Complement factor properdin (CFP) in Equus caballus

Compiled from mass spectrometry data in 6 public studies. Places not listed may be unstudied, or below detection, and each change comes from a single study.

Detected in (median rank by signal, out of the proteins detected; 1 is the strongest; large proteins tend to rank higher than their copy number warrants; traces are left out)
synovial fluid — rank 81 of 670 (1 study)
articular cartilage — rank 220 of 3000 (1 study)
blood plasma — rank 61 of 91 (1 study)
deep digital flexor tendon — rank 710 of 3900 (1 study)
left atrium — rank 740 of 2500 (1 study)
superficial digital flexor tendon — rank 1300 of 4600 (1 study)
common digital extensor tendon — rank 1800 of 3800 (1 study)
right atrium — rank 2000 of 3000 (1 study)

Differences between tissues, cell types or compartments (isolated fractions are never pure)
Equus caballus; deep digital flexor tendon vs common digital extensor tendon: 3.2× higher (n=19)